# Mus musculus Very-long-chain enoyl-CoA reductase (Tecr) (entries 1 to 237 of 475)

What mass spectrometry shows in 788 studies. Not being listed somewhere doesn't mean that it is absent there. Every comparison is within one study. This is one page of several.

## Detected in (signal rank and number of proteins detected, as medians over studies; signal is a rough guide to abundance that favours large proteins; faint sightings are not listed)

- bone marrow inflammatory monocytes	no. 150 of 6700 (1 study)
- inhibitory forebrain neurons	no. 140 of 3800 (1 study)
- gonadal white adipocytes	no. 200 of 7600 (1 study)
- hematopoietic progenitor cells	no. 290 of 6600 (1 study)
- IMG microglial cells	no. 330 of 7700 (2 studies, 230 to 440)
- dorsal root ganglion	no. 360 of 7900 (3 studies, 340 to 1600)
- J774A.1 cells	no. 330 of 5900 (1 study)
- BMA3.1A7 cells	no. 350 of 5500 (1 study)
- forebrain excitatory neurons	no. 330 of 4700 (1 study)
- paw skin	no. 410 of 6900 (2 studies, 310 to 510)
- spinal cord macrophages	no. 470 of 8400 (1 study)
- pluripotent stem cells	no. 430 of 7000 (1 study)
- blood basophils	no. 320 of 3700 (1 study)
- triceps brachii muscle	no. 230 of 2000 (1 study)
- quadriceps muscle	no. 300 of 3100 (3 studies, 200 to 440)
- fetal liver HSPCs	no. 330 of 3800 (1 study)
- ovary	no. 440 of 6900 (2 studies, 380 to 500)
- cultured microglia	no. 460 of 7000 (1 study)
- intestinal epithelial cells	no. 490 of 7300 (1 study)
- nucleus pulposus	no. 380 of 4300 (1 study)
- liver-recruited macrophages	no. 400 of 4600 (1 study)
- muscle	no. 360 of 3500 (3 studies, 250 to 810)
- gastrocnemius muscle	no. 320 of 2700 (7 studies, 190 to 840)
- intestinal organoids	no. 420 of 4600 (3 studies, 340 to 1100)
- tibialis anterior muscle	no. 270 of 2000 (3 studies, 270 to 420)
- adipose tissue	no. 500 of 6500 (1 study)
- macrophages	no. 460 of 5500 (2 studies, 320 to 600)
- extensor digitorum longus muscle	no. 370 of 3400 (2 studies, 360 to 370)
- hippocampal neurons	no. 540 of 7300 (2 studies, 530 to 550)
- cancer-associated fibroblasts	no. 470 of 5500 (1 study)
- CGR8 cells	no. 520 of 6000 (1 study)
- sperm	no. 450 of 4200 (3 studies, 380 to 540)
- C2C12 cells	no. 590 of 7200 (1 study)
- hepatoma cells	no. 650 of 8600 (1 study)
- kidney tubules	no. 550 of 6100 (2 studies, 480 to 610)
- brain endothelial cells	no. 470 of 4300 (5 studies, 390 to 670)
- skeletal muscle	no. 410 of 3300 (15 studies, middle half 330 to 780)
- skin	no. 370 of 2600 (4 studies, 250 to 940)
- primary neurons	no. 710 of 9200 (1 study)
- Hoxb8-derived macrophages	no. 550 of 5100 (2 studies, 470 to 620)
- calvaria	no. 520 of 4600 (1 study)
- microglia	no. 580 of 5600 (10 studies, middle half 500 to 1100)
- epididymal white adipose tissue	no. 540 of 4800 (5 studies, 180 to 1300)
- leukemia stem cells	no. 620 of 6100 (2 studies, 420 to 820)
- astrocytes	no. 670 of 6800 (2 studies, 620 to 710)
- skeletal muscle fibers	no. 310 of 1500 (3 studies, 150 to 340)
- pancreatic cancer cells	no. 700 of 7100 (1 study)
- pancreas	no. 720 of 7400 (2 studies, 520 to 920)
- subcutaneous white adipose tissue	no. 650 of 6100 (3 studies, 430 to 970)
- Hoxb8-derived neutrophils	no. 530 of 3900 (1 study)
- gastric epithelial cells	no. 560 of 4400 (1 study)
- KP-1 cells	no. 510 of 3600 (1 study)
- preosteoclasts	no. 640 of 5600 (1 study)
- brown adipose tissue	no. 570 of 4300 (11 studies, middle half 460 to 620)
- spinal cord neural stem cells	no. 630 of 5400 (1 study)
- liver	no. 610 of 4800 (91 studies, middle half 470 to 850)
- tenocytes	no. 700 of 6200 (1 study)
- Hoxb8 progenitor cells	no. 620 of 4800 (1 study)
- RAW264.7 cells	no. 670 of 5300 (3 studies, 360 to 680)
- EpH4 cells	no. 390 of 1800 (1 study)
- prostate	no. 520 of 3100 (2 studies, 420 to 620)
- Paneth cells	no. 640 of 4600 (1 study)
- tendon	no. 570 of 3600 (1 study)
- muscle stem cells	no. 740 of 5900 (2 studies, 590 to 880)
- small cell lung cancer cells	no. 740 of 5700 (1 study)
- Paneth cells (Mus musculus with Salmonella enterica)	no. 660 of 4600 (1 study)
- primary hepatocytes	no. 690 of 4900 (2 studies, 670 to 700)
- spinal cord stem cell cultures	no. 690 of 4900 (1 study)
- hepatocytes	no. 720 of 5300 (4 studies, 380 to 1100)
- BV-2 cells	no. 790 of 6100 (4 studies, 410 to 1000)
- sciatic nerve	no. 820 of 6400 (5 studies, 430 to 1800)
- LM3 cells	no. 780 of 5800 (1 study)
- bone marrow neutrophils	no. 630 of 3700 (4 studies, 400 to 880)
- lymph node fibroblastic reticular cells	no. 540 of 2800 (1 study)
- reprogrammed hepatocytes	no. 650 of 3800 (1 study)
- embryonic cerebral cortex	no. 830 of 6200 (2 studies, 480 to 1200)
- N9 microglia	no. 840 of 6300 (1 study)
- mast cells	no. 860 of 6600 (1 study)
- bone marrow-derived dendritic cells (Mus musculus with Murine coronavirus)	no. 540 of 2600 (1 study)
- visceral adipose tissue	no. 860 of 6300 (2 studies, 280 to 1400)
- AML12 cells	no. 690 of 4100 (3 studies, 650 to 770)
- pancreatic epithelial cells	no. 800 of 5400 (1 study)
- T-cell blasts	no. 710 of 4100 (1 study)
- MIN6 cells	no. 830 of 5600 (2 studies, 760 to 910)
- subcutaneous adipose tissue	no. 870 of 6200 (2 studies, 270 to 1500)
- Hoxb8-FL cells	no. 570 of 2600 (1 study)
- pancreatic islets	no. 850 of 5700 (6 studies, 540 to 1400)
- testis	no. 840 of 5500 (8 studies, middle half 450 to 1400)
- stomach	no. 990 of 7700 (3 studies, 670 to 1400)
- forebrain	no. 990 of 7600 (1 study)
- soleus muscle	no. 740 of 4200 (7 studies, 190 to 1500)
- neural retina	no. 900 of 6200 (2 studies, 880 to 920)
- brainstem	no. 810 of 5000 (2 studies, 620 to 990)
- cerebral microvessels	no. 550 of 2300 (1 study)
- lens	no. 640 of 3100 (2 studies, 520 to 760)
- small intestine	no. 890 of 6000 (2 studies, 460 to 1300)
- mixed forebrain culture	no. 670 of 3300 (1 study)
- Th2 cells	no. 980 of 7200 (2 studies, 340 to 1600)
- cornea	no. 370 of 1000 (2 studies, 290 to 440)
- neural stem cells	no. 740 of 4000 (3 studies, 590 to 1200)
- circle of Willis	no. 740 of 4000 (1 study)
- cortical neurons	no. 840 of 5200 (8 studies, middle half 620 to 1500)
- GT1-7 cells	no. 720 of 3700 (1 study)
- embryonic fibroblasts	no. 870 of 5300 (24 studies, middle half 560 to 1300)
- forearm bone	no. 960 of 6400 (1 study)
- kidney	no. 860 of 5100 (25 studies, middle half 700 to 980)
- NSC-34 cells	no. 960 of 6300 (1 study)
- thymus	no. 1100 of 7800 (3 studies)
- gonadal adipose tissue	no. 980 of 6400 (1 study)
- pancreatic cancer organoids	no. 880 of 5100 (1 study)
- glomeruli	no. 1200 of 9700 (1 study)
- primary myoblasts	no. 880 of 5000 (2 studies, 760 to 990)
- proximal colon	no. 960 of 5900 (1 study)
- γδT17 cells	no. 970 of 6100 (1 study)
- granulosa cells	no. 710 of 3200 (1 study)
- natural killer cells	no. 860 of 4600 (2 studies, 420 to 1300)
- pulmonary artery smooth muscle cells	no. 600 of 2200 (1 study)
- MEF cells	no. 920 of 5100 (1 study)
- hypothalamus	no. 900 of 5000 (8 studies, middle half 840 to 1600)
- femur	no. 1000 of 6200 (1 study)
- colon epithelial cells	no. 880 of 4700 (5 studies, 360 to 3200)
- lineage-negative bone marrow cells	no. 820 of 4000 (1 study)
- cortical astrocytes	no. 1000 of 6500 (1 study)
- submandibular gland	no. 810 of 3900 (1 study)
- muscle-tendon junction	no. 760 of 3400 (1 study)
- peritoneal macrophages	no. 1100 of 6800 (1 study)
- cerebellum	no. 880 of 4500 (10 studies, middle half 620 to 1100)
- pelvis	no. 1000 of 6100 (1 study)
- flexor digitorum brevis muscle	no. 540 of 1700 (1 study)
- head	no. 1000 of 5800 (1 study)
- thoracic aorta	no. 1200 of 7900 (1 study)
- cytotoxic T cells	no. 1100 of 6600 (5 studies, 750 to 3200)
- blood progenitor cells	no. 1200 of 8300 (1 study)
- CD8+ T cells	no. 1100 of 6500 (14 studies, middle half 910 to 1600)
- calvarial osteoblasts	no. 930 of 4800 (1 study)
- corpus callosum	no. 960 of 5100 (2 studies, 950 to 980)
- ear dermis	no. 600 of 2000 (1 study)
- spleen	no. 1100 of 6600 (11 studies, middle half 1000 to 1400)
- Y1 cells	no. 790 of 3400 (1 study)
- alveolar type 2 cells	no. 830 of 3700 (1 study)
- distal colon	no. 1100 of 6000 (1 study)
- AML cells	no. 1000 of 5600 (1 study)
- CLU177 cells	no. 890 of 4100 (1 study)
- heart left ventricle	no. 900 of 4200 (5 studies, 860 to 1500)
- hippocampal slice culture	no. 590 of 1800 (1 study)
- RIL-175 cells	no. 620 of 1900 (1 study)
- colon (Mus musculus with Citrobacter rodentium)	no. 970 of 4700 (1 study)
- MH22a cells	no. 1100 of 6300 (1 study)
- colon	no. 830 of 3400 (11 studies, middle half 750 to 1300)
- KPK cells	no. 860 of 3700 (1 study)
- bone marrow-derived dendritic cells	no. 770 of 2900 (2 studies, 540 to 1000)
- cardiac outflow tract	no. 1100 of 6200 (1 study)
- immortalized macrophages	no. 850 of 3400 (2 studies, 540 to 1200)
- kidney glomerulus	no. 1400 of 8800 (1 study)
- bone marrow monocytes	no. 940 of 4100 (1 study)
- CD4+ T cells	no. 1200 of 6600 (8 studies, middle half 930 to 1500)
- anterior presomitic mesoderm	no. 1300 of 7500 (1 study)
- hippocampal CA pyramidal cell layer	no. 910 of 3800 (1 study)
- ventral tegmental area	no. 850 of 3200 (1 study)
- cortical GFP-negative cells	no. 940 of 3900 (2 studies, 730 to 1100)
- retinal progenitor cells	no. 1000 of 4700 (1 study)
- posterior presomitic mesoderm	no. 1300 of 7400 (1 study)
- fibroblasts	no. 1200 of 6400 (2 studies, 1100 to 1300)
- skin fibroblasts	no. 1100 of 5400 (1 study)
- somites	no. 1300 of 7500 (1 study)
- rectus femoris muscle	no. 790 of 2700 (1 study)
- osteoclasts	no. 900 of 3400 (1 study)
- bone marrow	no. 1000 of 4400 (4 studies, 760 to 1400)
- aortic root	no. 770 of 2400 (1 study)
- T cells	no. 1200 of 6100 (3 studies, 800 to 1700)
- MutuDC cells	no. 1300 of 6400 (1 study)
- splenic red pulp macrophages	no. 1300 of 6400 (1 study)
- C2C12 myotubes	no. 960 of 3700 (4 studies, 140 to 1400)
- back skin	no. 960 of 3600 (1 study)
- lung	no. 1200 of 5700 (19 studies, middle half 970 to 1300)
- Hepa 1-6 cells	no. 1300 of 6100 (2 studies, 990 to 1600)
- cornea (Mus musculus with Homo sapiens)	no. 470 of 830 (1 study)
- heart infarct border zone	no. 880 of 2900 (1 study)
- podocytes	no. 1200 of 5500 (2 studies, 1000 to 1400)
- embryonic stem cells	no. 1200 of 4900 (26 studies, middle half 770 to 1600)
- bone marrow-derived macrophages	no. 1100 of 4300 (12 studies, middle half 830 to 1300)
- gastruloids	no. 1200 of 5000 (1 study)
- brain	no. 1200 of 5100 (43 studies, middle half 780 to 1600)
- Neuro-2a cells	no. 1200 of 5200 (4 studies, 900 to 1700)
- lymph node T cells	no. 1400 of 7000 (1 study)
- 3T3-L1 adipocytes	no. 930 of 3000 (1 study)
- intestinal crypt (Paneth cell-enriched)	no. 540 of 1000 (1 study)
- sublingual gland	no. 1100 of 3900 (1 study)
- prefrontal cortex	no. 1300 of 5600 (4 studies, 840 to 1900)
- alveolar macrophages	no. 1100 of 4000 (1 study)
- immortalized bone marrow-derived macrophages	no. 1100 of 4300 (4 studies, 260 to 1600)
- marginal zone B cells	no. 1200 of 4900 (1 study)
- B16-F10 cells	no. 1500 of 7400 (1 study)
- splenic marginal zone B cells	no. 1200 of 4900 (1 study)
- ileum	no. 1100 of 3800 (2 studies, 980 to 1200)
- colon epithelium (Mus musculus with Citrobacter rodentium)	no. 1400 of 6300 (1 study)
- retina	no. 1100 of 3800 (14 studies, middle half 700 to 1300)
- cerebral cortex	no. 1200 of 4500 (15 studies, middle half 920 to 1800)
- cardiomyocytes	no. 750 of 1800 (3 studies, 660 to 1200)
- small intestine epithelium	no. 1200 of 4200 (2 studies, 770 to 1500)
- embryo	no. 1300 of 5400 (2 studies, 1100 to 1500)
- diaphragm	no. 1400 of 6100 (1 study)
- hippocampus	no. 1200 of 4300 (41 studies, middle half 840 to 1300)
- late 1-cell embryo	no. 1300 of 5200 (2 studies, 1100 to 1500)
- left ventricle	no. 1300 of 4900 (4 studies, 700 to 2100)
- heart	no. 1200 of 4200 (25 studies, middle half 970 to 1600)
- spinal cord	no. 1000 of 3300 (5 studies, 530 to 1800)
- spermatocytes	no. 1500 of 7000 (1 study)
- neuroblastoma tumor	no. 1600 of 8200 (2 studies, 560 to 2700)
- spleen B cells	no. 1400 of 5900 (2 studies, 1400 to 1500)
- cortical thymic epithelial cells	no. 1000 of 2900 (1 study)
- back skin dermis	no. 810 of 1900 (1 study)
- pre-B cells	no. 1000 of 3100 (1 study)
- left atrium	no. 1400 of 5300 (2 studies)
- aorta	no. 1300 of 4400 (3 studies, 1000 to 1400)
- forepaw	no. 1100 of 3500 (1 study)
- MII oocytes	no. 1400 of 5200 (2 studies, 1300 to 1500)
- mIMCD-3 cells	no. 1400 of 5100 (2 studies, 970 to 1800)
- cardiac endothelial cells	no. 900 of 2100 (1 study)
- lung neutrophils	no. 1200 of 4000 (2 studies, 1100 to 1400)
- cortico-hippocampal neurons	no. 1200 of 3800 (1 study)
- right atrium	no. 1500 of 5500 (2 studies)
- B cells	no. 1500 of 6000 (3 studies, 700 to 3000)
- jejunum	no. 1500 of 5400 (3 studies, 660 to 1600)
- cultured hippocampal neurons	no. 1300 of 4400 (1 study)
- intestine	no. 1500 of 6000 (4 studies, 1000 to 2000)
- medial prefrontal cortex	no. 980 of 2400 (1 study)
- late 2-cell embryo	no. 1400 of 5200 (2 studies, 1300 to 1600)
- large intestine	no. 1700 of 7300 (1 study)
- intestinal crypts	no. 1200 of 3800 (2 studies, 460 to 2000)
- thalamus	no. 1900 of 8800 (1 study)
- NIH-3T3 cells	no. 1500 of 5300 (6 studies, 620 to 1800)
- blood myeloid cells	no. 1600 of 6000 (1 study)
- kidney (Mus musculus with Mouse kidney parvovirus)	no. 950 of 2100 (1 study)
- glomerulus	no. 1400 of 4200 (5 studies, 290 to 3800)
- synovial fluid cells	no. 1200 of 3100 (1 study)
- tail tendon	no. 1000 of 2300 (1 study)